== FARSB – FARSB protein in Bos taurus ==

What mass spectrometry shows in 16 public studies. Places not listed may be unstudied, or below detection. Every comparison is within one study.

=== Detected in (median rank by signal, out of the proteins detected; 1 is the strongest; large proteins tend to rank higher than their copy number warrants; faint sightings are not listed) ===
anterior pituitary: rank 430 of 3800 (1 study)
myoblasts: rank 720 of 4800 (1 study)
rumen epithelium: rank 610 of 3000 (1 study)
arcuate nucleus: rank 810 of 4300 (1 study)
kidney: rank 900 of 5200 (1 study)
granulosa cells: rank 870 of 4100 (1 study)
testis: rank 960 of 4400 (1 study)
blastocyst: rank 750 of 2300 (1 study)
vitreous humor: rank 550 of 1200 (1 study)
MDBK cells (Bos taurus with Caprine alphaherpesvirus 1): rank 910 of 3100 (1 study)
MDBK cells: rank 940 of 3100 (1 study)
cerebral cortex: rank 610 of 1200 (1 study)
submandibular gland: rank 980 of 3100 (1 study)
4-6 cell embryo: rank 730 of 1600 (1 study)
cumulus cells: rank 1100 of 2100 (1 study)

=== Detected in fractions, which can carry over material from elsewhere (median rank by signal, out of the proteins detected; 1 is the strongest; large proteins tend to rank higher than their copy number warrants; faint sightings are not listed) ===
vitreous humor, extracellular vesicles: rank 190 of 970 (1 study)

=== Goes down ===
corpus luteum of German Fleckvieh dairy cows | pregnancy month >7 vs month 1-2 | 1.8× (n=8)

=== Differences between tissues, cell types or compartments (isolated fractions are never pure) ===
insoluble fraction of lens cortex fiber cells from bovine lenses | outer cortex region 2 vs inner cortex | 4.3× higher (n=4)